## Adenylyltransferase and sulfurtransferase MOCS3 (MOCS3) in Gallus gallus [E1C3M4]

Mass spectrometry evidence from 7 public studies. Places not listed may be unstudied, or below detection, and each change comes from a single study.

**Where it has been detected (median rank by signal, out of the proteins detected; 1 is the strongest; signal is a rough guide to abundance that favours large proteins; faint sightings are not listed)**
* DT40 cells [#1000 of 5100 (2 studies, 760 to 1300)]
* midbrain [#2900 of 5800 (1 study)]
* bursa of Fabricius (Gallus gallus with Reticuloendotheliosis virus) [#2800 of 5600 (1 study)]
* liver [#3500 of 5300 (1 study)]
* chondrogenic micromass culture [#3700 of 5900 (1 study)]

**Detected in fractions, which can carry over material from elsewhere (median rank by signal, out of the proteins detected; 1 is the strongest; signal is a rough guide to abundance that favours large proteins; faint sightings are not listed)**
* DT40 cells, chromatin [#600 of 4200 (1 study)]

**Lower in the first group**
* day 15 vs day 1 of chondrogenic culture, in chondrogenic micromass cultures from chicken embryonic limb bud chondroprogenitor cells: 1.7-fold (n=3)
* day 6 vs day 1 of chondrogenic culture, in chondrogenic micromass cultures from chicken embryonic limb bud chondroprogenitor cells: 1.7-fold (n=3)

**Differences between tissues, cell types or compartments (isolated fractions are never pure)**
* migrasomes (collagen) vs cell body, in Gallus gallus embryo cells: 1.5-fold lower (n=3)
* migrasomes (trypsin) vs cell body, in Gallus gallus embryo cells: 1.6-fold lower (n=2)